## PEX14, Peroxisomal membrane protein PEX14, Homo sapiens (entries 1 to 241 of 723)

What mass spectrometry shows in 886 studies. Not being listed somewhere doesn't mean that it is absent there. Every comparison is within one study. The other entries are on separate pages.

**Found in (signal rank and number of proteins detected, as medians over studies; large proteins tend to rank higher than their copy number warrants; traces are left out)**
- thoracic aorta | rank 1000 of 6800 (1 study)
- NCI-H660 cells | rank 1200 of 9500 (1 study)
- fibroblasts (Homo sapiens with Human betaherpesvirus 5) | rank 1100 of 6900 (1 study)
- stem cell-derived islets | rank 980 of 4700 (1 study)
- HEK293T cells (Homo sapiens with Severe acute respiratory syndrome coronavirus 2) | rank 1100 of 5200 (1 study)
- Hs 578T cells | rank 1300 of 5800 (1 study)
- proximal tubular epithelial cells | rank 1300 of 6400 (1 study)
- mesangial cells | rank 1400 of 6800 (1 study)
- SaOS-2 cells | rank 1200 of 5400 (2 studies, 820 to 1700)
- BLM cells | rank 1500 of 7700 (1 study)
- liver spheroids | rank 1300 of 5900 (1 study)
- KYSE-270 cells | rank 1600 of 8300 (1 study)
- microglia | rank 1500 of 7200 (1 study)
- NIH:OVCAR-3 cells | rank 1200 of 4900 (1 study)
- N/TERT-1 keratinocytes | rank 1500 of 6900 (1 study)
- KURAMOCHI cells | rank 1300 of 5100 (1 study)
- pheochromocytoma cells | rank 1100 of 3600 (1 study)
- white matter | rank 1600 of 6900 (1 study)
- cardiac endothelial cells | rank 1800 of 8400 (1 study)
- 2-cell embryo | rank 1500 of 6100 (1 study)
- kidney endothelial cells | rank 1800 of 8500 (1 study)
- OVSAHO cells | rank 1400 of 5000 (1 study)
- liver endothelial cells | rank 1800 of 8400 (1 study)
- lung endothelial cells | rank 1900 of 8500 (1 study)
- SU.86.86 cells | rank 1800 of 7900 (1 study)
- ABC-1 cells | rank 1200 of 3300 (1 study)
- Mono-Mac-6 cells | rank 1600 of 6000 (1 study)
- blood outgrowth endothelial cells | rank 1900 of 8300 (1 study)
- glioma stem cells | rank 1700 of 7000 (3 studies, 1600 to 2900)
- HCT-15 cells | rank 1600 of 5900 (2 studies, 390 to 2800)
- endothelial colony forming cells | rank 1900 of 8300 (1 study)
- SET-2 cells | rank 1600 of 5900 (1 study)
- iPSC-derived dopaminergic neurons | rank 2000 of 8800 (1 study)
- 293T cells | rank 1800 of 7600 (1 study)
- TT cells | rank 1900 of 8100 (1 study)
- CD4+ CAR-T cells | rank 1500 of 5100 (1 study)
- 293T cells (Homo sapiens with Severe acute respiratory syndrome coronavirus 2) | rank 1900 of 7600 (1 study)
- HFF-1 cells (Homo sapiens with Human betaherpesvirus 5) | rank 1500 of 5100 (1 study)
- urothelial cells | rank 1900 of 7500 (1 study)
- NCI-H292 cells | rank 1700 of 6000 (1 study)
- fibroblasts (Homo sapiens with human cytomegalovirus) | rank 1700 of 6600 (1 study)
- cancer cell lines | rank 1800 of 6900 (2 studies, 1600 to 1900)
- glioblastoma primary cells | rank 1200 of 3200 (1 study)
- HFFF-TERT fibroblasts (Homo sapiens with Human betaherpesvirus 5) | rank 1800 of 7000 (2 studies, 1300 to 2400)
- monocyte-derived macrophages | rank 1700 of 5700 (7 studies, 1100 to 3400)
- brain endothelial cells | rank 2000 of 8500 (1 study)
- acute myeloid leukemia cells | rank 1400 of 4300 (1 study)
- HGEK-16 gingival keratinocytes (Homo sapiens with Aggregatibacter aphrophilus) | rank 1300 of 3300 (1 study)
- astrocytes (Homo sapiens with Human immunodeficiency virus 1 with Severe acute respiratory syndrome coronavirus 2) | rank 1700 of 5600 (1 study)
- urothelial cells (Homo sapiens with BK polyomavirus) | rank 1900 of 7500 (1 study)
- T2 cells | rank 1500 of 4700 (1 study)
- DKFZ-BT66 cells | rank 1700 of 5700 (1 study)
- KM12 cells | rank 1900 of 6700 (1 study)
- astrocytes (Homo sapiens with Severe acute respiratory syndrome coronavirus 2) | rank 1700 of 5600 (1 study)
- neural progenitor cells | rank 2000 of 7300 (3 studies, 1100 to 3000)
- bladder cancer cell lines | rank 1600 of 4900 (1 study)
- Expi293F cells | rank 1400 of 3400 (1 study)
- HL-60 cells | rank 1800 of 5700 (3 studies, 1300 to 3000)
- MM6 cells | rank 1800 of 5900 (1 study)
- Huh7 cells (Homo sapiens with Severe acute respiratory syndrome coronavirus 2) | rank 1800 of 5900 (2 studies, 1500 to 2100)
- iPSC-derived retinal pigment epithelium | rank 2000 of 7600 (1 study)
- JHOC-5 cells | rank 1900 of 6900 (2 studies, 1700 to 2100)
- HFFF-TERT fibroblasts | rank 2000 of 6900 (2 studies, 1600 to 2300)
- SeAx cells | rank 1400 of 3500 (1 study)
- C3A cells | rank 1400 of 3400 (1 study)
- HFFF-TERT fibroblasts (Homo sapiens with Vaccinia virus) | rank 2000 of 6900 (2 studies, 1700 to 2300)
- neural stem cells | rank 2200 of 8400 (2 studies, 2100 to 2300)
- HFFF2 cells (Homo sapiens with Human betaherpesvirus 5) | rank 2000 of 6800 (1 study)
- HGEK-16 gingival keratinocytes (Homo sapiens with Aggregatibacter actinomycetemcomitans) | rank 1400 of 3300 (1 study)
- neuroblastoma cells | rank 960 of 1600 (1 study)
- HGEK-16 gingival keratinocytes (Homo sapiens with Aggregatibacter aphrophilus with Aggregatibacter actinomycetemcomitans) | rank 1400 of 3300 (1 study)
- SKOV3-IP1 cells | rank 1900 of 6300 (1 study)
- IGROV1 cells | rank 1800 of 5200 (1 study)
- fibroblasts (Homo sapiens with Murine respirovirus) | rank 2100 of 7300 (1 study)
- HFF-1 cells | rank 2100 of 7200 (2 studies, 1700 to 2400)
- JJN-3 cells | rank 2200 of 8400 (1 study)
- BeWo b30 cells | rank 1500 of 4000 (1 study)
- THP-1 macrophages | rank 1800 of 5200 (8 studies, middle half 1600 to 2600)
- bronchial epithelial cells (Homo sapiens with Severe acute respiratory syndrome-related coronavirus) | rank 1800 of 5400 (1 study)
- bronchial epithelial cells | rank 1700 of 4600 (2 studies, 1600 to 1700)
- BxPC-3 cells | rank 1400 of 3400 (2 studies)
- pancreatic cancer cell lines | rank 1500 of 3500 (1 study)
- telencephalic organoids | rank 1900 of 5900 (1 study)
- OVCAR-3 cells | rank 2300 of 8700 (2 studies, 1700 to 3000)
- iPSC-derived myoblasts | rank 1900 of 5700 (1 study)
- giant cell tumor of bone cells | rank 2100 of 7000 (1 study)
- SK-MEL-28 cells | rank 2100 of 7000 (2 studies, 1800 to 2300)
- Capan-2 cells | rank 1800 of 4900 (1 study)
- valve interstitial cells | rank 2200 of 7600 (1 study)
- prefrontal cortex | rank 2300 of 8500 (1 study)
- H441 cells | rank 2200 of 7600 (3 studies, 860 to 2400)
- astrocytes | rank 1900 of 5600 (1 study)
- HEK293A cells | rank 1700 of 4400 (1 study)
- HEL cells | rank 1900 of 5500 (1 study)
- RPE1 cells | rank 1800 of 5100 (2 studies, 1200 to 2400)
- HGEK-16 gingival keratinocytes | rank 1400 of 3100 (1 study)
- T-REx-293 cells | rank 2100 of 7100 (2 studies, 2100 to 2200)
- DKFZ-BT40 cells | rank 1900 of 5600 (1 study)
- renal proximal tubular epithelial cells | rank 2200 of 7500 (1 study)
- Flp-In T-REx 293 cells | rank 2300 of 8300 (1 study)
- 1411H cells | rank 1200 of 2100 (1 study)
- LNCaP AI cells | rank 2100 of 6700 (1 study)
- HAP1 cells | rank 2200 of 7100 (10 studies, middle half 2100 to 2600)
- SW1710 cells | rank 1300 of 2500 (1 study)
- osteosarcoma cells | rank 2200 of 7100 (1 study)
- renal proximal tubular epithelial cells (Homo sapiens with BK polyomavirus) | rank 2300 of 7500 (1 study)
- OV231 cells | rank 2200 of 7200 (1 study)
- bronchial epithelial cells (Homo sapiens with Severe acute respiratory syndrome coronavirus 2) | rank 1900 of 5400 (1 study)
- U-87 MG cells | rank 2300 of 7900 (2 studies, 1900 to 2800)
- A2780 cells | rank 2200 of 7300 (3 studies, 1300 to 3400)
- cultured breast cell line | rank 2200 of 6900 (1 study)
- primary hepatocytes | rank 1900 of 5400 (2 studies, 1700 to 2200)
- glioblastoma stem cells | rank 1300 of 2500 (1 study)
- pericytes (Homo sapiens with Severe acute respiratory syndrome coronavirus 2) | rank 2100 of 6500 (1 study)
- PC-3 cells | rank 2100 of 6400 (9 studies, middle half 2000 to 2400)
- HEL92.1.7 cells | rank 2000 of 5800 (1 study)
- luminal progenitor cells | rank 2000 of 5800 (1 study)
- HBLAK cells | rank 1300 of 2400 (1 study)
- QH cells | rank 1600 of 3500 (1 study)
- aortic endothelial cells | rank 2100 of 6100 (2 studies, 1800 to 2400)
- UT-7 cells | rank 2100 of 5900 (1 study)
- HMy2.C1R cells | rank 2400 of 7700 (1 study)
- gastric cancer cell lines | rank 2300 of 7500 (1 study)
- LPS141 cells | rank 2200 of 6600 (1 study)
- SK-N-SH cells (Homo sapiens with Severe acute respiratory syndrome coronavirus 2) | rank 1900 of 4600 (1 study)
- Kasumi-1 cells | rank 2000 of 5200 (2 studies, 1900 to 2100)
- granulosa cells | rank 1800 of 4600 (3 studies, 940 to 3300)
- HEK293 cells | rank 2200 of 6500 (40 studies, middle half 1900 to 2700)
- 1321N1 cells | rank 2900 of 11000 (1 study)
- iPSC-derived cardiomyocytes | rank 2200 of 6200 (5 studies, 1900 to 2900)
- ERα-CALUX cells | rank 1900 of 4700 (1 study)
- BT-20 cells | rank 2200 of 6000 (2 studies, 1900 to 2400)
- MOLM-13 cells | rank 2400 of 7600 (2 studies, 2100 to 2700)
- iPSC-derived macrophages | rank 2000 of 5300 (3 studies, 1900 to 2500)
- double-positive cells | rank 2100 of 5800 (1 study)
- neurons | rank 2100 of 5800 (1 study)
- amniotic fluid cells | rank 1400 of 2700 (1 study)
- NCI-H929 cells | rank 2600 of 8500 (1 study)
- HMC3 cells | rank 2500 of 8100 (2 studies, 1400 to 3700)
- WM239A cells | rank 2400 of 7200 (1 study)
- A431 cells | rank 2500 of 7900 (3 studies, 1900 to 3700)
- T-ALL cells | rank 1900 of 4800 (2 studies, 1300 to 2600)
- U1 cells (Homo sapiens with Human immunodeficiency virus 1) | rank 2300 of 6400 (1 study)
- LP-1 cells | rank 2500 of 8100 (1 study)
- MCF10A cells | rank 2400 of 7200 (5 studies, 2100 to 3300)
- hESC-derived organoids | rank 2400 of 7200 (1 study)
- hepatic stellate cells | rank 2300 of 6400 (1 study)
- internal thoracic artery endothelial cells | rank 1600 of 3000 (1 study)
- ES-2 cells | rank 2000 of 4800 (1 study)
- BT-549 cells | rank 2400 of 7200 (2 studies, 2000 to 2800)
- ME-1 cells | rank 2200 of 5800 (1 study)
- induced hepatocytes | rank 2200 of 5900 (1 study)
- ML-2 cells | rank 2200 of 5800 (1 study)
- stem cell-derived cerebral organoids | rank 2100 of 5600 (1 study)
- CD8+ CAR-T cells | rank 2300 of 6400 (1 study)
- fibroblasts | rank 2400 of 6800 (5 studies, 1700 to 3500)
- pancreatic duct-like organoids | rank 2100 of 5200 (2 studies)
- U937 cells | rank 2100 of 5400 (6 studies, 1200 to 2400)
- KG-1 cells | rank 2300 of 6000 (1 study)
- hepatocyte spheroids | rank 1600 of 3200 (3 studies, 1400 to 1700)
- DLD-1 cells | rank 2400 of 6600 (5 studies, 2000 to 4600)
- NCI-H1975 cells | rank 2600 of 7900 (1 study)
- MDA-MB-415 cells | rank 1800 of 4000 (1 study)
- U2OS cells | rank 2300 of 6500 (14 studies, middle half 1800 to 2700)
- pericytes (Homo sapiens with Human immunodeficiency virus 1 with Severe acute respiratory syndrome coronavirus 2) | rank 2400 of 6500 (1 study)
- PL-21 cells | rank 2200 of 5700 (1 study)
- LS174T cells | rank 2300 of 6000 (1 study)
- EGI-1 cells | rank 2200 of 5800 (1 study)
- mammary xenograft tumor (Homo sapiens with Mus musculus) | rank 2600 of 8100 (1 study)
- cholangiocytes | rank 2500 of 7500 (1 study)
- hepatocytes | rank 1800 of 3500 (7 studies, 1500 to 1900)
- A1847 cells | rank 2000 of 4400 (1 study)
- osteoblasts | rank 2500 of 7100 (1 study)
- MCF7 and T47D cells | rank 2600 of 7400 (1 study)
- DAOY cells | rank 2300 of 5900 (2 studies, 1700 to 2900)
- HUVEC | rank 2400 of 6500 (5 studies, 2000 to 2600)
- Ewing sarcoma cells | rank 2500 of 7300 (1 study)
- MUTZ-3 cells | rank 1900 of 4200 (1 study)
- pancreatic cancer cells | rank 2100 of 5100 (2 studies, 1900 to 2400)
- NB4 cells | rank 2100 of 4900 (2 studies, 1900 to 2300)
- jejunal enterocytes | rank 2300 of 6200 (1 study)
- OPM-2 cells | rank 2700 of 8100 (1 study)
- ARPE-19 cells | rank 2400 of 6600 (2 studies, 2300 to 2600)
- cancer-associated fibroblasts | rank 2500 of 6700 (2 studies, 1600 to 3300)
- aortic smooth muscle cells | rank 2200 of 5300 (1 study)
- EA.hy926 cells | rank 2700 of 7900 (2 studies, 2000 to 3300)
- adipocytes | rank 1800 of 3700 (2 studies, 1700 to 2000)
- SK-MEL-147 cells | rank 2700 of 8000 (1 study)
- HT-29 cells | rank 2800 of 8300 (4 studies, 2300 to 3000)
- K562 cells | rank 2400 of 6200 (20 studies, middle half 1900 to 3100)
- PEO1 cells | rank 2400 of 6300 (1 study)
- cerebral organoids | rank 2200 of 5400 (5 studies, 1700 to 2800)
- CaOV3 cells | rank 2200 of 5000 (1 study)
- retinal pigment epithelium | rank 2600 of 7100 (1 study)
- MRC-5 cells | rank 2100 of 4700 (2 studies, 1700 to 2500)
- iPSC-derived astrocytes (Homo sapiens with JC polyomavirus) | rank 2600 of 7600 (1 study)
- HCT116 cells | rank 2300 of 5700 (29 studies, middle half 1900 to 2600)
- KG-1a cells | rank 2400 of 6000 (1 study)
- mature monocyte-derived dendritic cells | rank 1900 of 3800 (1 study)
- bile duct | rank 2100 of 4600 (1 study)
- OCI-Ly1 cells | rank 2700 of 7900 (1 study)
- PLB-985 cells | rank 2400 of 5900 (1 study)
- T24 cells | rank 2700 of 7700 (2 studies, 2700 to 2800)
- BT-474 cells | rank 2700 of 7700 (2 studies, 2400 to 3100)
- colon organoids | rank 2700 of 7500 (1 study)
- RH36 cells | rank 2000 of 4300 (1 study)
- monocyte-derived mature dendritic cells (Homo sapiens with Human alphaherpesvirus 2) | rank 1900 of 3900 (1 study)
- iPSC-derived neuronal cells | rank 2700 of 7600 (1 study)
- SiHa cells (Homo sapiens with Human papillomavirus type 16) | rank 1900 of 3900 (1 study)
- kidney organoids | rank 1900 of 3800 (2 studies, 1600 to 2200)
- mature monocyte-derived dendritic cells (Homo sapiens with human herpesvirus 2) | rank 1900 of 3800 (1 study)
- EBC-1 cells | rank 2200 of 5000 (2 studies, 1200 to 3200)
- skin fibroblasts | rank 2000 of 4300 (8 studies, middle half 1800 to 2200)
- colon cancer cells | rank 2400 of 6100 (1 study)
- lung adenocarcinoma cells | rank 2600 of 7100 (2 studies, 2200 to 3100)
- parietal cortex | rank 1900 of 3700 (1 study)
- iPSC-derived neural cells | rank 2800 of 8300 (1 study)
- pancreatic stellate cells | rank 2000 of 4200 (1 study)
- 1BR3-hTERT cells | rank 2700 of 7400 (1 study)
- urothelial tumor cells | rank 1900 of 3700 (1 study)
- cultured cancer cells | rank 2900 of 8300 (1 study)
- neutrophils | rank 1900 of 3800 (2 studies, 1100 to 2800)
- subcutaneous adipose tissue | rank 2200 of 4800 (2 studies, 2100 to 2200)
- RD cells | rank 2800 of 7700 (2 studies, 2500 to 3100)
- CD4+ T cells | rank 2800 of 7700 (2 studies, 2600 to 3000)
- cerebellum | rank 1700 of 2900 (1 study)
- hCMEC/D3 cells | rank 2400 of 5500 (2 studies, 2200 to 2500)
- bone marrow mesenchymal stromal cells | rank 2400 of 5800 (1 study)
- MIA PaCa-2 cells | rank 2500 of 6100 (8 studies, middle half 2400 to 3100)
- cortical organoids | rank 2200 of 4900 (3 studies, 2000 to 2300)
- left ventricle | rank 2500 of 6200 (3 studies, 1600 to 3000)
- A375 cells | rank 2500 of 5900 (12 studies, middle half 2300 to 3300)
- LS180 cells | rank 3400 of 11000 (1 study)
- intestine | rank 1500 of 2200 (1 study)
- LM2 cells | rank 2800 of 7400 (1 study)
- JeKo-1 cells | rank 2400 of 5500 (1 study)
- THP-1 macrophages (Homo sapiens with Vaccinia virus) | rank 2700 of 7200 (1 study)
- OCI-AML2 cells | rank 2400 of 5200 (2 studies, 1800 to 2900)
- SK-OV-3 cells | rank 2100 of 4400 (4 studies, 380 to 3200)
- patient-derived tumoroids | rank 2600 of 6600 (1 study)
- NUGC-4 cells | rank 1600 of 2300 (1 study)